## C1QTNF6 Complement C1q tumor necrosis factor-related protein 6 in Homo sapiens

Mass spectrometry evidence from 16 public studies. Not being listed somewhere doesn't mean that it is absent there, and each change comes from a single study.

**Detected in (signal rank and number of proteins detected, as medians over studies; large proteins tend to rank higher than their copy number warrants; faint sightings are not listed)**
* placenta barrier model | rank 4000 of 7200 (1 study)
* HUVEC | rank 5100 of 8900 (2 studies, 4400 to 5900)
* N/TERT-1 keratinocytes | rank 4600 of 6900 (1 study)
* SH-SY5Y cells | rank 5500 of 8400 (1 study)

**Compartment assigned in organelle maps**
* nucleus (UniProt gives secreted) | NCI-H1568 cells, NCI-H727 cells

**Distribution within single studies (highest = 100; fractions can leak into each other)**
* HCC1937 cells 100, HCC1954 cells 70, HCC70 cells 43, HCC1569 cells 37, down to LCC2 cells 29
* BT-20 cells 100, HCC1143 cells 62, MDA-MB-157 cells 57, MCF7 cells 50, down to HCC38 cells 29
* HCC1937 cells 100, MDA-MB-468 cells 77, MDA-MB-231 cells 45, SUM185PE cells 42, down to MDA-MB-453 cells 33

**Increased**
* iPSC-derived endothelial cells (day 21) vs undifferentiated iPSCs, in human iPSC-derived endothelial cells vs human induced pluripotent stem cells: quantified only in iEC (n=3)
* day 17 of differentiation vs day 0, in human induced pluripotent stem cells differentiated into keratinocytes in culture: quantified only in Day 17 (n=5)
* day 4 of differentiation vs day 0 iPSCs, in human Ff-I01 iPSCs differentiated into hepatocyte-like cells in 2D culture: 2.3-fold (n=2)
* day 7 of differentiation vs day 0 iPSCs, in human Ff-I01 iPSCs differentiated into hepatocyte-like cells in 2D culture: 3.3-fold (n=3)
* day 9 of differentiation vs day 0 iPSCs, in human Ff-I01 iPSCs differentiated into hepatocyte-like cells in 2D culture: 3.3-fold (n=3)
* day 11 of differentiation vs day 0 iPSCs, in human Ff-I01 iPSCs differentiated into hepatocyte-like cells in 2D culture: 7.8-fold (n=3); this study has 3 more such comparisons
* RMC-7977 (168 h) vs DMSO, in human PANC-1 pancreatic cancer cells: 2-fold (n=3)
* differentiation for 10 days vs undifferentiated, wild type, in human SH-SY5Y neuroblastoma cells: 3.9-fold (n=3)
* laminar shear stress vs static, in human umbilical vein endothelial cells (HUVEC) cultured under flow or static conditions: 2.3-fold (n=4)
* laminar vs oscillatory shear stress, in human umbilical vein endothelial cells (HUVEC) cultured under flow or static conditions: 2.9-fold (n=4)

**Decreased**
* gefitinib-resistant HCC827/GR vs parental HCC827, in human HCC827 lung adenocarcinoma cells: quantified only in HCC827 parental (n=3)
* 10 mM FAC with copper vs untreated, in human Huh7 hepatoma cells: 1.6-fold (n=4)
* passage 0 vs day 17 of differentiation, in human induced pluripotent stem cells differentiated into keratinocytes in culture: 2-fold (n=5)
* IFN-γ (48 h) vs no IFN-γ, both with negative control siRNA, in human NCI-H1944 lung adenocarcinoma cells: 1.6-fold (n=3)
* IFN-γ (48 h) vs no IFN-γ, both with PTP4A1 siRNA, in human NCI-H1944 lung adenocarcinoma cells: 1.8-fold (n=3)
* miR-143 mimic vs scrambled control miRNA, in primary human retinal endothelial cells: 1.7-fold (n=4)